Title: LDBPK_351010 (Uncharacterized protein) in Leishmania donovani

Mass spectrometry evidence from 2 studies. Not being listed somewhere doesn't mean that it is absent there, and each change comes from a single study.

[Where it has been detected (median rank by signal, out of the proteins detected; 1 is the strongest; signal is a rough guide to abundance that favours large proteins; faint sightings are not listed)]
cultured cells; #1900 of 5800 (2 studies, 1700 to 2200)
axenic amastigotes; #1400 of 2500 (1 study)

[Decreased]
24 h putrescine starvation vs putrescine-supplemented 0 h [Leishmania donovani ornithine decarboxylase deletion (del-odc) promastigotes]: 1.3-fold (n=3)
48 h putrescine starvation vs putrescine-supplemented 0 h [Leishmania donovani ornithine decarboxylase deletion (del-odc) promastigotes]: 1.9-fold (n=3)